# Protein composition of an alkali-extracted soybean (Glycine max) seed protein isolate

Soybean seed proteins were extracted in strong alkali, precipitated at pH 4.5, redissolved at physiological pH and concentrated by ultrafiltration to make a bulk protein isolate. Isolates like this were tested as cheap replacements for recombinant albumin in serum-free media for growing bovine muscle stem cells, an approach relevant to cultured meat.

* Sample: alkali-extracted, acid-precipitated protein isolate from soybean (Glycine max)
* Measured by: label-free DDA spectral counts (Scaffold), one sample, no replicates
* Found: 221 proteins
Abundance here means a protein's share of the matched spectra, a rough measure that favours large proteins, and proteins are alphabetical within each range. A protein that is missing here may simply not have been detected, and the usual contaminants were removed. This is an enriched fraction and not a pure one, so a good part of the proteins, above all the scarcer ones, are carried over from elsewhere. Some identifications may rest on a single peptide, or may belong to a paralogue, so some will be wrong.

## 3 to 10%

| Gene | Description | Annotated in |
| --- | --- | --- |
| CG-1 | Beta-conglycinin alpha' subunit | vacuole and aleurone grain |
| CG-3 | Beta-conglycinin alpha subunit 1 | vacuole and aleurone grain |
| CG-4 | Beta-conglycinin beta subunit 2 | vacuole and aleurone grain |
| GLYMA_13G123500 | Cupin type-1 domain-containing protein |  |
| GY1 | Glycinin G1 | endoplasmic reticulum and protein storage vacuole |
| GY2 | Glycinin G2 | endoplasmic reticulum and protein storage vacuole |
| GY3 | Glycinin G3 | endoplasmic reticulum and protein storage vacuole |
| GY4 | Glycinin G4 | endoplasmic reticulum and protein storage vacuole |
| KTI3 | Trypsin inhibitor A |  |
| Lx3 | Cluster of Lipoxygenase |  |

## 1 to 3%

| Id | Name |
| --- | --- |
| Gly | Cluster of 34 kDa maturing seed protein |
| GLYMA_02G145700 | Cupin type-1 domain-containing protein |
| GLYMA_10G028300 | Cupin type-1 domain-containing protein |
| GLYMA_10G246500 | Cupin type-1 domain-containing protein |
| Gm | Cluster of Protein disulfide-isomerase |
| LE1 | Lectin |
| P19594 | 2S seed storage albumin protein |

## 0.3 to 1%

| Symbol | Name |
| --- | --- |
| BG | Basic 7S globulin |
| D-II | BOWMAN_BIRK domain-containing protein |
| GAPC1 | Cluster of Glyceraldehyde-3-phosphate dehydrogenase |
| GLYMA_05G219400 | ER-binding immunoglobulin protein BiP4 |
| GLYMA_06G283900 | Seed biotin-containing protein SBP65 |
| GLYMA_09G185500 | Dehydrin |
| GLYMA_10G155300 | Uncharacterized protein |
| GLYMA_10G247500 | SMP domain-containing protein |
| GLYMA_11G153800 | Annexin |
| GLYMA_11G252800 | DUF1264 domain-containing protein |
| GLYMA_13G035200 | alcohol dehydrogenase |
| GLYMA_13G291800 | LEA protein |
| GLYMA_19G063400 | Cluster of Oleosin |
| GLYMA_20G147600 | Seed maturation protein PM25 |
| LOC100305847 | Uncharacterized protein |
| LOC100527731 | Bet_v_1 domain-containing protein |
| LOC100780895 | Cupin type-1 domain-containing protein |
| LOC100786618 | Late embryogenesis abundant protein ECP63-like domain-containing protein |
| LOC100792416 | EF-hand domain-containing protein |
| LOC100794313 | Cluster of Formate dehydrogenase, mitochondrial |
| LOC100798239 | Uncharacterized protein |
| LOC100809281 | SMP domain-containing protein |
| LOC100813415 | Cupin type-1 domain-containing protein |
| LOC547892 | Napin-type 2S albumin 1 |
| LOC547931 | Cluster of Beta-amylase |
| LOC732637 | Lea protein |
| P01055 | Bowman-Birk type proteinase inhibitor |
| PGMPM10 | 51 kDa seed maturation protein |
| PGMPM18 | 35 kDa seed maturation protein |
| PM22 | Seed maturation protein PM22 |
| PM31 | Seed maturation protein PM31 |

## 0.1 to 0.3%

| Gene name | Description |
| --- | --- |
| ELF1B | Cluster of EF1_GNE domain-containing protein |
| EU3 | cobW domain-containing protein |
| GLYMA_02G005500 | Cluster of Malate dehydrogenase |
| GLYMA_02G019600 | Uncharacterized protein |
| GLYMA_04G195100 | Cluster of EF1_GNE domain-containing protein |
| GLYMA_04G240800 | Alcohol dehydrogenase 1 |
| GLYMA_05G114900 | Cluster of Elongation factor 1-alpha |
| GLYMA_05G207100 | Glutathione peroxidase |
| GLYMA_06G101500 | Cluster of 14_3_3 domain-containing protein |
| GLYMA_07G115900 | Cluster of Nucleoside diphosphate kinase |
| GLYMA_09G004300 | Cluster of Lactoylglutathione lyase |
| GLYMA_09G158600 | BOWMAN_BIRK domain-containing protein |
| GLYMA_09G192800 | Cluster of Glutaredoxin-dependent peroxiredoxin |
| GLYMA_10G078400 | Thioredoxin-dependent peroxiredoxin |
| GLYMA_10G189900 | EF-hand domain-containing protein |
| GLYMA_11G098700 | Cluster of Peptidyl-prolyl cis-trans isomerase |
| GLYMA_13G073200 | EF1_GNE domain-containing protein |
| GLYMA_13G189500 | Cluster of Cysteine proteinase inhibitor |
| GLYMA_13G237700 | Maturation protein pPM32 |
| GLYMA_13G267900 | Uncharacterized protein |
| GLYMA_14G189400 | Cluster of Fructose-bisphosphate aldolase |
| GLYMA_15G038100 | Triose-phosphate isomerase |
| GLYMA_15G261900 | Phosphoglycerate kinase |
| GLYMA_15G262100 | Cluster of Phosphoglycerate kinase |
| GLYMA_19G190900 | Cluster of Phosphopyruvate hydratase |
| GLYMA_20G164700 | GH18 domain-containing protein |
| GSTL3 | Cluster of Lambda class glutathione S-transferase |
| GSTU18 | Glutathione transferase |
| H-1 | Cluster of Ferritin |
| H4 | G.max mRNA from stress-induced gene (H4) |
| IFR2 | Isoflavone reductase homolog 2 |
| KTI-2 | Kunitz trypsin protease inhibitor |
| LOC100301903 | Cluster of Oleosin |
| LOC100306570 | Cluster of Glutathione peroxidase |
| LOC100306653 | Uncharacterized protein |
| LOC100500307 | Uncharacterized protein |
| LOC100500475 | SHSP domain-containing protein |
| LOC100527742 | Trypsin inhibitor 26 kDa isoform |
| LOC100777195 | Inhibitor I9 domain-containing protein |
| LOC100790112 | UTP--glucose-1-phosphate uridylyltransferase |
| LOC100796147 | Proteasome subunit alpha type |
| LOC100796543 | RRM domain-containing protein |
| LOC100797948 | ATP synthase subunit beta |
| LOC100801440 | Low-temperature-induced 65 kDa protein |
| LOC100804300 | Usp domain-containing protein |
| LOC100805016 | Uncharacterized protein |
| LOC100805754 | Gamma-interferon-inducible lysosomal thiol reductase |
| LOC100809384 | Uncharacterized protein |
| LOC100811997 | Cluster of Calreticulin |
| LOC100817666 | Uncharacterized protein |
| LOC100820616 | Peroxiredoxin |
| LOC547643 | Cluster of 5-methyltetrahydropteroyltriglutamate--homocysteine S-methyltransferase |
| MAT1 | Maturation protein |
| Mdh1 | Cluster of Malate dehydrogenase |
| MP2 | Late embryongenesis abundant protein |
| PM30 | Cluster of Seed maturation protein PM30 |
| PM39 | Low-temperature-induced 65 kDa protein |
| PM41 | Seed maturation protein PM41 |
| rbcL | Ribulose bisphosphate carboxylase large chain |
| RBCS1 | Cluster of Ribulose bisphosphate carboxylase small subunit |
| SCaM-1 | Cluster of Calmodulin |
| SLE2 | Protein SLE2 |
| SOY69 | Actin |
| TENA_E | Probable bifunctional TENA-E protein |

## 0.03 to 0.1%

| Gene name | Name |
| --- | --- |
| ADF1 | Actin depolymerizing factor 1 |
| ANNEXIN | Annexin |
| ATPA | ATP synthase subunit alpha, mitochondrial |
| CHI1A | Chalcone--flavanone isomerase 1A |
| DHAR4 | Cluster of DHAR class glutathione S-transferase |
| DRR1 | Dirigent protein |
| EF1Bgamma3 | Cluster of EF1Bgamma class glutathione S-transferase |
| EU4 | Urease |
| gGmpm9 | Maturation protein |
| GLYMA_01G222100 | S10_plectin domain-containing protein |
| GLYMA_02G014000 | Cluster of Protein disulfide-isomerase |
| GLYMA_03G260900 | Uncharacterized protein |
| GLYMA_04G221300 | Superoxide dismutase |
| GLYMA_05G004300 | Oleosin |
| GLYMA_06G160300 | Knot1 domain-containing protein |
| GLYMA_06G176900 | Cluster of Elongation factor Tu |
| GLYMA_07G020000 | Ribosomal protein L30 ferredoxin-like fold domain-containing protein |
| GLYMA_09G240600 | Uncharacterized protein |
| GLYMA_11G105900 | Cluster of CSD domain-containing protein |
| GLYMA_11G146300 | 60S ribosomal protein L12 |
| GLYMA_12G078100 | RuBisCO large subunit-binding protein subunit alpha, chloroplastic |
| GLYMA_12G182800 | Uncharacterized protein |
| GLYMA_13G176300 | SHSP domain-containing protein |
| GLYMA_13G258500 | Peptidylprolyl isomerase |
| GLYMA_13G318200 | Uncharacterized protein |
| GLYMA_15G119700 | Hydrophob_seed domain-containing protein |
| GLYMA_15G148900 | TCTP domain-containing protein |
| GLYMA_16G048100 | Cluster of Alpha-mannosidase |
| GLYMA_17G137800 | Vacuolar-processing enzyme |
| GLYMA_17G254200 | Thioredoxin domain-containing protein |
| GLYMA_18G157800 | Uncharacterized protein |
| GLYMA_19G177200 | GST N-terminal domain-containing protein |
| GLYMA_19G245400 | Chitinase |
| GLYMA_19G259800 | Uncharacterized protein |
| GLYMA_20G196600 | Oleosin 1 |
| GmPM12 | Dehydrin |
| KTI-3 | Putative Kunitz trypsin protease inhibitor |
| LOC100127411 | Cluster of Profilin |
| LOC100305544 | 60S ribosomal protein L22-2 |
| LOC100305587 | 40S ribosomal protein S19 |
| LOC100305594 | Usp domain-containing protein |
| LOC100306228 | Knot1 domain-containing protein |
| LOC100306353 | Oleosin |
| LOC100306357 | 40S ribosomal protein S28 |
| LOC100306609 | WBb98N11.9 protein |
| LOC100500093 | 40S ribosomal protein S12 |
| LOC100527071 | VOC domain-containing protein |
| LOC100527505 | Protein groES |
| LOC100527579 | Cluster of Ubiquitin-like domain-containing protein |
| LOC100776184 | Cluster of EGF-like domain-containing protein |
| LOC100776354 | 40S ribosomal protein S27 |
| LOC100776864 | Cluster of NAD(P)-bd_dom domain-containing protein |
| LOC100777482 | Cluster of 60S acidic ribosomal protein P0 |
| LOC100777674 | RuBisCO large subunit-binding protein subunit beta, chloroplastic |
| LOC100778498 | Proteasome subunit beta |
| LOC100779390 | Dehydrin |
| LOC100779904 | Histone H4 |
| LOC100779969 | SHSP domain-containing protein |
| LOC100783078 | Isopentenyl-diphosphate Delta-isomerase |
| LOC100785689 | Cluster of CBS domain-containing protein |
| LOC100788468 | Uncharacterized protein |
| LOC100791967 | Cluster of NAC-A/B domain-containing protein |
| LOC100800454 | 50S ribosomal protein L12, chloroplastic |
| LOC100800698 | Stromal 70 kDa heat shock-related protein, chloroplastic |
| LOC100801379 | GTP-binding nuclear protein |
| LOC100802984 | Remorin C-terminal domain-containing protein |
| LOC100803033 | 20 kDa chaperonin, chloroplastic |
| LOC100803124 | Cluster of Proteasome subunit alpha type |
| LOC100808941 | Uncharacterized protein |
| LOC100810258 | Cluster of Allantoinase |
| LOC100810291 | Proteasome subunit beta |
| LOC100813859 | Nodulin-related protein 1 |
| LOC100814078 | Malate dehydrogenase |
| LOC100814192 | PfkB domain-containing protein |
| LOC100815850 | Cluster of Ribosomal_S7 domain-containing protein |
| LOC100817318 | Non-specific lipid-transfer protein |
| LOC100817922 | Cluster of Glutamine synthetase |
| LOC100819942 | Cluster of HATPase_c domain-containing protein |
| LOC100820177 | Histone H2B |
| LOC548014 | Cluster of 40S ribosomal protein SA |
| Q39837 | Albumin-1 |
| SFERH-2 | Ferritin |
| SLE1 | Protein SLE1 |
| SODB | Superoxide dismutase [Fe], chloroplastic |

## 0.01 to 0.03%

| Symbol | Protein |
| --- | --- |
| GLYI-7 | Lactoylglutathione lyase |
| GLYMA_03G242600 | Carrier domain-containing protein |
| GLYMA_06G135800 | 60S acidic ribosomal protein P1 |
| GLYMA_12G027300 | Enoyl-[acyl-carrier-protein] reductase [NADH], chloroplastic |
| LOC100305705 | Histone H2A |
| LOC100306255 | Uncharacterized GPI-anchored protein At5g19230-like domain-containing protein |
| LOC100500058 | ML domain-containing protein |
| LOC100527744 | ADP-ribosylation factor |
| LOC100782808 | RRM domain-containing protein |
| LOC100783652 | Methenyltetrahydrofolate cyclohydrolase |
| LOC100785490 | Superoxide dismutase |
| LOC100785602 | Aspartic proteinase |
| LOC100787207 | Non-reducing end alpha-L-arabinofuranosidase |
| LOC100789914 | Cluster of PPM-type phosphatase domain-containing protein |
| LOC100790481 | Proteasome subunit alpha type |
| LOC100793551 | Proteasome subunit beta |
| LOC100793908 | PKS_ER domain-containing protein |
| LOC100798235 | Tripeptidyl-peptidase II |
| LOC100798469 | RanBD1 domain-containing protein |
| LOC100799108 | Proteasome subunit alpha type |
| LOC100804251 | Tr-type G domain-containing protein |
| LOC547851 | Calnexin homolog |
| PM28 | Seed maturation protein PM28 |
| RPS13 | Ribosomal_S13_N domain-containing protein |
| SOYAP1 | Aspartic proteinase |

The seed storage globulins lead the list: several beta-conglycinin (7S) subunits and glycinin (11S) subunits G1 to G4, with many related cupin-domain proteins behind them. Also prominent are the Kunitz trypsin inhibitor, lipoxygenase and lectin, along with Bowman-Birk protease inhibitors, late embryogenesis abundant proteins and seed maturation proteins typical of mature seed. Protease inhibitors and lectin in such an isolate could matter when it is added to cell culture media. Values are each protein's share of the sample's spectra, not absolute amounts.